Title: CPK15 (Calcium-dependent protein kinase 15) in Oryza sativa

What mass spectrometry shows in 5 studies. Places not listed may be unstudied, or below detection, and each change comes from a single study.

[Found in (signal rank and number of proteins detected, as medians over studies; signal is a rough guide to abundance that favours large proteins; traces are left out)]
* leaf (Oryza sativa with Magnaporthe oryzae); no. 860 of 2300 (1 study)
* shoot; no. 2000 of 4300 (1 study)
* shoot (Oryza sativa with Rhizoctonia solani); no. 2100 of 4300 (1 study)
* leaf; no. 3100 of 7000 (4 studies, 900 to 6200)